# Rab7a (Ras-related protein Rab-7a) in Cricetulus griseus

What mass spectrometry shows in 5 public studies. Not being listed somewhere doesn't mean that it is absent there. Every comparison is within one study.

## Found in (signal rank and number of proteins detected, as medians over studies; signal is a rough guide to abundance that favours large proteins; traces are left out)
* CHO-K1GS cells — no. 140 of 4700 (1 study)
* V79 cells — no. 150 of 2200 (1 study)
* CHO-K1 cells — no. 450 of 4400 (3 studies, 190 to 570)

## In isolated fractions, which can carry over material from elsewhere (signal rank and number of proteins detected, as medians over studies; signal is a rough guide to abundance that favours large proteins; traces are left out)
* CHO cells, culture medium — no. 200 of 1400 (1 study)